Catechol O-methyltransferase (COMT) in Macaca fascicularis

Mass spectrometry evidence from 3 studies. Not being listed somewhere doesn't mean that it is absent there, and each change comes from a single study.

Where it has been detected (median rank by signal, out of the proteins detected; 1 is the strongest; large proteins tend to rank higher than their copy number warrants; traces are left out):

  liver  no. 420 of 4300 (1 study)
  spinal cord  no. 750 of 5200 (1 study)
  cerebral cortex  no. 760 of 5300 (1 study)

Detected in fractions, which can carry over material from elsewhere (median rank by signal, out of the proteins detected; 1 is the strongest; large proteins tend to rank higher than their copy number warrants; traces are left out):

  cerebral cortex, synaptosomes  no. 1700 of 7900 (1 study)